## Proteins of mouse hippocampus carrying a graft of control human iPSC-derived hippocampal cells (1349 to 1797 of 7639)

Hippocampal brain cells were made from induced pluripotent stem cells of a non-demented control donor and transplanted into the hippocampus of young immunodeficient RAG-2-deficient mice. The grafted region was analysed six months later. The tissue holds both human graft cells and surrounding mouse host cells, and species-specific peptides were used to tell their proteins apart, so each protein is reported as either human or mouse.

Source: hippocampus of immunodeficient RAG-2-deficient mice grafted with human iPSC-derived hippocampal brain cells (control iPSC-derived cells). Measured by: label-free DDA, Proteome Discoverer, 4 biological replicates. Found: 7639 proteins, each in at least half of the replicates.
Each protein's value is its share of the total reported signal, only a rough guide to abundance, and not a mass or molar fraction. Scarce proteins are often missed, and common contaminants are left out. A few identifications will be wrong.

- SHMT2 from Homo sapiens: 90 ppm
- Apoe from Mus musculus: 90 ppm
- ACAA2 from Homo sapiens: 90 ppm
- CD9 from Homo sapiens: 90 ppm
- CLASP1 from Homo sapiens: 90 ppm
- Agap2 from Mus musculus: 90 ppm
- ITPR1 from Homo sapiens: 90 ppm
- H1-5 from Homo sapiens: 90 ppm
- ACSL1 from Homo sapiens: 90 ppm
- HMGCS1 from Homo sapiens: 90 ppm
- OXSR1 from Homo sapiens: 89 ppm
- NF1 from Homo sapiens: 89 ppm
- CPNE3 from Homo sapiens: 89 ppm
- Ndufs4 from Mus musculus: 89 ppm
- PCDH7 from Homo sapiens: 89 ppm
- NEO1 from Homo sapiens: 89 ppm
- REXO2 from Homo sapiens: 89 ppm
- NUDT3 from Homo sapiens: 89 ppm
- MARK1 from Homo sapiens: 89 ppm
- RELCH from Homo sapiens: 88 ppm
- Hepacam from Mus musculus: 88 ppm
- MTX2 from Homo sapiens: 88 ppm
- Myo5a from Mus musculus: 88 ppm
- TNPO2 from Homo sapiens: 88 ppm
- PRKAR1A from Homo sapiens: 88 ppm
- Tardbp from Mus musculus: 88 ppm
- SEC23A from Homo sapiens: 88 ppm
- Rpl9 from Mus musculus: 88 ppm
- RANGAP1 from Homo sapiens: 88 ppm
- CDH2 from Homo sapiens: 88 ppm
- COPS6 from Homo sapiens: 88 ppm
- Arpc3 from Mus musculus: 88 ppm
- ITGAV from Homo sapiens: 88 ppm
- OPTN from Homo sapiens: 87 ppm
- Mag from Mus musculus: 87 ppm
- MCTS1 from Homo sapiens: 87 ppm
- NUMBL from Homo sapiens: 87 ppm
- ARHGEF7 from Homo sapiens: 87 ppm
- Rpl27 from Mus musculus: 86 ppm
- NCAM2 from Homo sapiens: 86 ppm
- SF3B3 from Homo sapiens: 86 ppm
- FAHD1 from Homo sapiens: 86 ppm
- SLC25A11 from Homo sapiens: 86 ppm
- APEH from Homo sapiens: 86 ppm
- Ptk2b from Mus musculus: 86 ppm
- Sod2 from Mus musculus: 86 ppm
- Lingo1 from Mus musculus: 86 ppm
- Rps15 from Mus musculus: 86 ppm
- SUB1 from Homo sapiens: 85 ppm
- Cul1 from Mus musculus: 85 ppm
- BGN from Homo sapiens: 85 ppm
- Cnksr2 from Mus musculus: 85 ppm
- Diras2 from Mus musculus: 85 ppm
- GNA11 from Homo sapiens: 85 ppm
- SEMA7A from Homo sapiens: 85 ppm
- Ddx6 from Mus musculus: 85 ppm
- HIP1R from Homo sapiens: 84 ppm
- NDUFA8 from Homo sapiens: 84 ppm
- CAMK2G from Homo sapiens: 84 ppm
- DLG1 from Homo sapiens: 84 ppm
- Uqcrq from Mus musculus: 84 ppm
- UBE2O from Homo sapiens: 84 ppm
- CHMP4B from Homo sapiens: 84 ppm
- Pdxk from Mus musculus: 84 ppm
- Madd from Mus musculus: 84 ppm
- ATP2B2 from Homo sapiens: 84 ppm
- RPL18 from Homo sapiens: 83 ppm
- PPP2R5C from Homo sapiens: 83 ppm
- Rab5b from Mus musculus: 83 ppm
- Cab39 from Mus musculus: 83 ppm
- CALB2 from Homo sapiens: 83 ppm
- PAK2 from Homo sapiens: 83 ppm
- CTSB from Homo sapiens: 83 ppm
- Nrcam from Mus musculus: 83 ppm
- VPS45 from Homo sapiens: 83 ppm
- RO60 from Homo sapiens: 83 ppm
- NRXN2 from Homo sapiens: 82 ppm
- LYN from Homo sapiens: 82 ppm
- ACSL3 from Homo sapiens: 82 ppm
- GNAS from Homo sapiens: 82 ppm
- EIF3C from Homo sapiens: 82 ppm
- Rpl10 from Mus musculus: 82 ppm
- PGAP1 from Homo sapiens: 82 ppm
- ACO1 from Homo sapiens: 82 ppm
- TBC1D10B from Homo sapiens: 82 ppm
- Serpina1b from Mus musculus: 82 ppm
- KCTD12 from Homo sapiens: 82 ppm
- MAP2K4 from Homo sapiens: 82 ppm
- PACSIN1 from Homo sapiens: 81 ppm
- Hspg2 from Mus musculus: 81 ppm
- Srsf4 from Mus musculus: 81 ppm
- ATP6AP1 from Homo sapiens: 81 ppm
- Cops3 from Mus musculus: 81 ppm
- PTBP2 from Homo sapiens: 81 ppm
- DNAJC11 from Homo sapiens: 81 ppm
- ELAVL1 from Homo sapiens: 81 ppm
- RAB5A from Homo sapiens: 81 ppm
- NDRG1 from Homo sapiens: 81 ppm
- Nherf1 from Mus musculus: 81 ppm
- ATP2B3 from Homo sapiens: 81 ppm
- Abi2 from Mus musculus: 80 ppm
- Idh3a from Mus musculus: 80 ppm
- SMPD3 from Homo sapiens: 80 ppm
- Ndufs7 from Mus musculus: 80 ppm
- CRKL from Homo sapiens: 79 ppm
- CASKIN1 from Homo sapiens: 79 ppm
- Rhot1 from Mus musculus: 79 ppm
- Ndufa12 from Mus musculus: 79 ppm
- PSMB4 from Homo sapiens: 79 ppm
- PRDX4 from Homo sapiens: 79 ppm
- RIDA from Homo sapiens: 79 ppm
- ANKFY1 from Homo sapiens: 79 ppm
- RASAL1 from Homo sapiens: 79 ppm
- VPS26B from Homo sapiens: 79 ppm
- GNA13 from Homo sapiens: 79 ppm
- Rab3c from Mus musculus: 79 ppm
- NPTN from Homo sapiens: 79 ppm
- NDRG3 from Homo sapiens: 79 ppm
- HSPA2 from Homo sapiens: 79 ppm
- Rpl24 from Mus musculus: 78 ppm
- UBA2 from Homo sapiens: 78 ppm
- RPL35 from Homo sapiens: 78 ppm
- EIF4A3 from Homo sapiens: 78 ppm
- HLA-A from Homo sapiens: 78 ppm
- Rps27 from Mus musculus: 78 ppm
- MTMR1 from Homo sapiens: 78 ppm
- ACTN2 from Homo sapiens: 78 ppm
- BLMH from Homo sapiens: 78 ppm
- Apoa1 from Mus musculus: 78 ppm
- Gprin1 from Mus musculus: 78 ppm
- MARS1 from Homo sapiens: 78 ppm
- Rpl6 from Mus musculus: 77 ppm
- PSMB7 from Homo sapiens: 77 ppm
- Eftud2 from Mus musculus: 77 ppm
- Enah from Mus musculus: 77 ppm
- Sfxn3 from Mus musculus: 77 ppm
- Mapk3 from Mus musculus: 77 ppm
- CAPRIN1 from Homo sapiens: 77 ppm
- Anxa6 from Mus musculus: 77 ppm
- SUCLG1 from Homo sapiens: 77 ppm
- Srp54 from Mus musculus: 77 ppm
- EIF3L from Homo sapiens: 77 ppm
- TPM1 from Homo sapiens: 77 ppm
- OGA from Homo sapiens: 77 ppm
- RABGAP1 from Homo sapiens: 77 ppm
- TCEAL5 from Homo sapiens: 77 ppm
- UBA6 from Homo sapiens: 77 ppm
- Lypla2 from Mus musculus: 77 ppm
- AK4 from Homo sapiens: 77 ppm
- Ppid from Mus musculus: 76 ppm
- FSD1L from Homo sapiens: 76 ppm
- Myh9 from Mus musculus: 76 ppm
- TIMM44 from Homo sapiens: 76 ppm
- SCN2A from Homo sapiens: 76 ppm
- UNC13A from Homo sapiens: 76 ppm
- Cd81 from Mus musculus: 76 ppm
- Lnpk from Mus musculus: 76 ppm
- NDUFA2 from Homo sapiens: 76 ppm
- TPD52 from Homo sapiens: 76 ppm
- PREPL from Homo sapiens: 75 ppm
- Capn2 from Mus musculus: 75 ppm
- Ywhab from Mus musculus: 75 ppm
- OSBP from Homo sapiens: 75 ppm
- Psmb3 from Mus musculus: 75 ppm
- CHMP5 from Homo sapiens: 75 ppm
- Rpl31 from Mus musculus: 75 ppm
- PDK3 from Homo sapiens: 75 ppm
- Ndufa5 from Mus musculus: 75 ppm
- GGCT from Homo sapiens: 75 ppm
- CDC42BPB from Homo sapiens: 75 ppm
- FLOT1 from Homo sapiens: 75 ppm
- Rpl30 from Mus musculus: 75 ppm
- GART from Homo sapiens: 75 ppm
- DIP2B from Homo sapiens: 75 ppm
- EIF4B from Homo sapiens: 75 ppm
- Rps26 from Mus musculus: 75 ppm
- Rpl26 from Mus musculus: 75 ppm
- Psmb6 from Mus musculus: 74 ppm
- Rpl11 from Mus musculus: 74 ppm
- PRKACB from Homo sapiens: 74 ppm
- ACADSB from Homo sapiens: 74 ppm
- Iqsec1 from Mus musculus: 74 ppm
- Cend1 from Mus musculus: 74 ppm
- AMER2 from Homo sapiens: 74 ppm
- APPL1 from Homo sapiens: 74 ppm
- CRACDL from Homo sapiens: 74 ppm
- HNRNPF from Homo sapiens: 74 ppm
- Maoa from Mus musculus: 74 ppm
- Slc6a1 from Mus musculus: 74 ppm
- EIF4G2 from Homo sapiens: 74 ppm
- SNRNP70 from Homo sapiens: 73 ppm
- USP11 from Homo sapiens: 73 ppm
- Ddah1 from Mus musculus: 73 ppm
- BCAP29 from Homo sapiens: 73 ppm
- Gstm5 from Mus musculus: 73 ppm
- Akr7a2 from Mus musculus: 73 ppm
- CADM4 from Homo sapiens: 73 ppm
- NAXD from Homo sapiens: 73 ppm
- Rheb from Mus musculus: 73 ppm
- LRRC40 from Homo sapiens: 73 ppm
- VTA1 from Homo sapiens: 73 ppm
- MBLAC2 from Homo sapiens: 72 ppm
- TP53BP1 from Homo sapiens: 72 ppm
- JPT1 from Homo sapiens: 72 ppm
- CLIP1 from Homo sapiens: 72 ppm
- SERPINH1 from Homo sapiens: 72 ppm
- Rps25 from Mus musculus: 72 ppm
- CRK from Homo sapiens: 72 ppm
- SRC from Homo sapiens: 72 ppm
- RPL21 from Homo sapiens: 72 ppm
- INPP4A from Homo sapiens: 72 ppm
- Csnk2b from Mus musculus: 72 ppm
- APOO from Homo sapiens: 72 ppm
- CORO1B from Homo sapiens: 72 ppm
- ASTN1 from Homo sapiens: 72 ppm
- POSTN from Homo sapiens: 71 ppm
- SKP1 from Homo sapiens: 71 ppm
- Bsg from Mus musculus: 71 ppm
- NAA15 from Homo sapiens: 71 ppm
- PRAF2 from Homo sapiens: 71 ppm
- UQCRQ from Homo sapiens: 71 ppm
- DECR1 from Homo sapiens: 71 ppm
- Etfdh from Mus musculus: 71 ppm
- SRPK2 from Homo sapiens: 71 ppm
- SCAMP3 from Homo sapiens: 71 ppm
- Twf2 from Mus musculus: 71 ppm
- Aqp4 from Mus musculus: 71 ppm
- Ephb2 from Mus musculus: 70 ppm
- Phf24 from Mus musculus: 70 ppm
- NDUFA6 from Homo sapiens: 70 ppm
- ERLIN2 from Homo sapiens: 70 ppm
- DDX5 from Homo sapiens: 70 ppm
- Rpl27a from Mus musculus: 70 ppm
- Abce1 from Mus musculus: 70 ppm
- BSCL2 from Homo sapiens: 70 ppm
- ACADM from Homo sapiens: 70 ppm
- LUM from Homo sapiens: 70 ppm
- Qki from Mus musculus: 70 ppm
- NPTX2 from Homo sapiens: 70 ppm
- CAPZA1 from Homo sapiens: 70 ppm
- Asrgl1 from Mus musculus: 70 ppm
- Canx from Mus musculus: 70 ppm
- OCIAD1 from Homo sapiens: 70 ppm
- LLGL1 from Homo sapiens: 69 ppm
- MCAM from Homo sapiens: 69 ppm
- Gsta4 from Mus musculus: 69 ppm
- Fis1 from Mus musculus: 69 ppm
- AFDN from Homo sapiens: 69 ppm
- SCAMP5 from Homo sapiens: 69 ppm
- ACSL6 from Homo sapiens: 69 ppm
- HSPB1 from Homo sapiens: 69 ppm
- TOP2B from Homo sapiens: 69 ppm
- FDPS from Homo sapiens: 69 ppm
- AHCYL2 from Homo sapiens: 69 ppm
- ACADVL from Homo sapiens: 69 ppm
- Nrxn3 from Mus musculus: 69 ppm
- FBXO41 from Homo sapiens: 68 ppm
- VBP1 from Homo sapiens: 68 ppm
- Plpbp from Mus musculus: 68 ppm
- Tufm from Mus musculus: 68 ppm
- Anp32a from Mus musculus: 68 ppm
- GRM5 from Homo sapiens: 68 ppm
- NHERF1 from Homo sapiens: 68 ppm
- GRAMD1A from Homo sapiens: 68 ppm
- Brsk1 from Mus musculus: 68 ppm
- PDCD6 from Homo sapiens: 68 ppm
- AIDA from Homo sapiens: 68 ppm
- ATP5IF1 from Homo sapiens: 68 ppm
- EHD3 from Homo sapiens: 68 ppm
- Cisd1 from Mus musculus: 68 ppm
- PON2 from Homo sapiens: 68 ppm
- Eloc from Mus musculus: 67 ppm
- LARP1 from Homo sapiens: 67 ppm
- ARHGAP44 from Homo sapiens: 67 ppm
- FDXR from Homo sapiens: 67 ppm
- Hsph1 from Mus musculus: 67 ppm
- PITHD1 from Homo sapiens: 67 ppm
- Pde1a from Mus musculus: 67 ppm
- BPNT1 from Homo sapiens: 67 ppm
- KIF21B from Homo sapiens: 67 ppm
- ABLIM1 from Homo sapiens: 67 ppm
- PRPSAP2 from Homo sapiens: 67 ppm
- Eif3b from Mus musculus: 67 ppm
- Flot2 from Mus musculus: 67 ppm
- RBM14 from Homo sapiens: 67 ppm
- SARM1 from Homo sapiens: 67 ppm
- EWSR1 from Homo sapiens: 67 ppm
- NUCKS1 from Homo sapiens: 66 ppm
- Ube2v2 from Mus musculus: 66 ppm
- DMTN from Homo sapiens: 66 ppm
- Naca from Mus musculus: 66 ppm
- SEPTIN5 from Homo sapiens: 66 ppm
- SLIRP from Homo sapiens: 66 ppm
- Auh from Mus musculus: 66 ppm
- Etf1 from Mus musculus: 66 ppm
- Gja1 from Mus musculus: 65 ppm
- Sumo3 from Mus musculus: 65 ppm
- CUL5 from Homo sapiens: 65 ppm
- PSMD8 from Homo sapiens: 65 ppm
- WASF3 from Homo sapiens: 65 ppm
- Cndp2 from Mus musculus: 65 ppm
- SNX27 from Homo sapiens: 65 ppm
- HECTD4 from Homo sapiens: 65 ppm
- Marcks from Mus musculus: 65 ppm
- CELSR2 from Homo sapiens: 65 ppm
- Rapgef2 from Mus musculus: 65 ppm
- SLK from Homo sapiens: 65 ppm
- Pip5k1c from Mus musculus: 65 ppm
- ATP1B3 from Homo sapiens: 65 ppm
- CAMK4 from Homo sapiens: 65 ppm
- NLGN3 from Homo sapiens: 65 ppm
- Anxa5 from Mus musculus: 65 ppm
- SNX6 from Homo sapiens: 64 ppm
- HNRNPUL1 from Homo sapiens: 64 ppm
- HSDL2 from Homo sapiens: 64 ppm
- ANXA11 from Homo sapiens: 64 ppm
- PDE10A from Homo sapiens: 64 ppm
- CDC42EP4 from Homo sapiens: 64 ppm
- NECTIN1 from Homo sapiens: 64 ppm
- HDHD2 from Homo sapiens: 64 ppm
- GNB5 from Homo sapiens: 64 ppm
- TTC7B from Homo sapiens: 64 ppm
- SELENBP1 from Homo sapiens: 64 ppm
- EIF3I from Homo sapiens: 64 ppm
- ARMCX3 from Homo sapiens: 64 ppm
- UBAP2L from Homo sapiens: 64 ppm
- MPI from Homo sapiens: 64 ppm
- MTCH1 from Homo sapiens: 64 ppm
- GRK2 from Homo sapiens: 64 ppm
- PPP2CA from Homo sapiens: 63 ppm
- CCAR2 from Homo sapiens: 63 ppm
- Lmnb2 from Mus musculus: 63 ppm
- SYNE1 from Homo sapiens: 63 ppm
- GCAT from Homo sapiens: 63 ppm
- Tra2b from Mus musculus: 63 ppm
- Btf3l4 from Mus musculus: 63 ppm
- Dstn from Mus musculus: 63 ppm
- OXR1 from Homo sapiens: 63 ppm
- Puf60 from Mus musculus: 63 ppm
- Sncb from Mus musculus: 63 ppm
- Cyfip1 from Mus musculus: 63 ppm
- G6PD from Homo sapiens: 63 ppm
- Mug1 from Mus musculus: 63 ppm
- Fscn1 from Mus musculus: 63 ppm
- PTGFRN from Homo sapiens: 62 ppm
- EMD from Homo sapiens: 62 ppm
- Mtco1 from Mus musculus: 62 ppm
- Scamp1 from Mus musculus: 62 ppm
- PTPN23 from Homo sapiens: 62 ppm
- KPNA3 from Homo sapiens: 62 ppm
- Ptgds from Mus musculus: 62 ppm
- FLNC from Homo sapiens: 62 ppm
- CPNE1 from Homo sapiens: 62 ppm
- Rpl34 from Mus musculus: 62 ppm
- FEN1 from Homo sapiens: 62 ppm
- GTF2I from Homo sapiens: 62 ppm
- CCDC6 from Homo sapiens: 62 ppm
- FAF2 from Homo sapiens: 61 ppm
- EXOC2 from Homo sapiens: 61 ppm
- HDLBP from Homo sapiens: 61 ppm
- Atp6v1g2 from Mus musculus: 61 ppm
- Ndufb10 from Mus musculus: 61 ppm
- EXOC1 from Homo sapiens: 61 ppm
- ACACA from Homo sapiens: 61 ppm
- Stip1 from Mus musculus: 61 ppm
- Gda from Mus musculus: 61 ppm
- Fkbp2 from Mus musculus: 61 ppm
- Ndufb4 from Mus musculus: 61 ppm
- PAK1 from Homo sapiens: 61 ppm
- RAB12 from Homo sapiens: 61 ppm
- Abhd12 from Mus musculus: 61 ppm
- ALYREF from Homo sapiens: 60 ppm
- KIF3A from Homo sapiens: 60 ppm
- TXNDC17 from Homo sapiens: 60 ppm
- TMEM65 from Homo sapiens: 60 ppm
- CRTAC1 from Homo sapiens: 60 ppm
- BCAP31 from Homo sapiens: 60 ppm
- NFASC from Homo sapiens: 60 ppm
- CLINT1 from Homo sapiens: 60 ppm
- Arf6 from Mus musculus: 60 ppm
- UBQLN2 from Homo sapiens: 60 ppm
- Rpl19 from Mus musculus: 60 ppm
- HSPA4L from Homo sapiens: 60 ppm
- CD200 from Homo sapiens: 60 ppm
- Stum from Mus musculus: 60 ppm
- SMAP1 from Homo sapiens: 60 ppm
- Ube2k from Mus musculus: 60 ppm
- KARS1 from Homo sapiens: 60 ppm
- CKAP4 from Homo sapiens: 60 ppm
- VGF from Homo sapiens: 60 ppm
- PPP1R21 from Homo sapiens: 60 ppm
- QDPR from Homo sapiens: 59 ppm
- DNAJB11 from Homo sapiens: 59 ppm
- Mpc2 from Mus musculus: 59 ppm
- MECP2 from Homo sapiens: 59 ppm
- OCRL from Homo sapiens: 59 ppm
- MYO6 from Homo sapiens: 59 ppm
- Snrpd1 from Mus musculus: 59 ppm
- STK39 from Homo sapiens: 59 ppm
- NDUFC2 from Homo sapiens: 59 ppm
- GFPT1 from Homo sapiens: 59 ppm
- Fabp5 from Mus musculus: 59 ppm
- PITRM1 from Homo sapiens: 59 ppm
- EIF4E from Homo sapiens: 59 ppm
- IMPDH2 from Homo sapiens: 59 ppm
- GRM3 from Homo sapiens: 58 ppm
- RABGGTA from Homo sapiens: 58 ppm
- Gsn from Mus musculus: 58 ppm
- Rab6b from Mus musculus: 58 ppm
- SBDS from Homo sapiens: 58 ppm
- Mat2a from Mus musculus: 58 ppm
- SH3GL3 from Homo sapiens: 58 ppm
- EPHX1 from Homo sapiens: 58 ppm
- EXOC7 from Homo sapiens: 58 ppm
- LRRC7 from Homo sapiens: 58 ppm
- CAMSAP2 from Homo sapiens: 58 ppm
- SGTA from Homo sapiens: 58 ppm
- TOMM34 from Homo sapiens: 58 ppm
- Eif3j2 from Mus musculus: 58 ppm
- TMEM30A from Homo sapiens: 58 ppm
- MTDH from Homo sapiens: 58 ppm
- GABBR1 from Homo sapiens: 58 ppm
- CAMK1 from Homo sapiens: 58 ppm
- CDH13 from Homo sapiens: 58 ppm
- SNCG from Homo sapiens: 57 ppm
- SLC6A17 from Homo sapiens: 57 ppm
- CDS2 from Homo sapiens: 57 ppm
- Septin8 from Mus musculus: 57 ppm
- PMVK from Homo sapiens: 57 ppm
- SLC25A13 from Homo sapiens: 57 ppm
- PALM2AKAP2 from Homo sapiens: 57 ppm
- ACAD9 from Homo sapiens: 57 ppm
- NT5DC3 from Homo sapiens: 57 ppm
- SAFB from Homo sapiens: 57 ppm
- H1-10 from Homo sapiens: 57 ppm
- SF3B2 from Homo sapiens: 56 ppm
- PLPBP from Homo sapiens: 56 ppm
- PSMD4 from Homo sapiens: 56 ppm
- CAMSAP3 from Homo sapiens: 56 ppm
- RAP1GAP2 from Homo sapiens: 56 ppm
- TRMT10C from Homo sapiens: 56 ppm
- Cops5 from Mus musculus: 56 ppm
- TRIM3 from Homo sapiens: 56 ppm
- Vdac2 from Mus musculus: 56 ppm
- FTH1 from Homo sapiens: 56 ppm
- Me1 from Mus musculus: 56 ppm
- NDUFB6 from Homo sapiens: 56 ppm
- Rps28 from Mus musculus: 56 ppm
- TOMM40 from Homo sapiens: 56 ppm